== Bacillus subtilis SPbeta prophage-derived glycosyltransferase SunS (sunS) [O31986] ==

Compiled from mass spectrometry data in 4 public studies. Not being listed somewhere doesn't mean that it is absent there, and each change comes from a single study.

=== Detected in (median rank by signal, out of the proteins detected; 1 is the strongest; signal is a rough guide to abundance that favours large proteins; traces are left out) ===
  cultured cells — #900 of 1700 (3 studies, 580 to 1300)
  spores and germinating cells — #860 of 1500 (1 study)

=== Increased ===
  Bacillus subtilis 168 cells grown in LB; transition phase vs late exponential phase, wild type: 1.9× (n=4)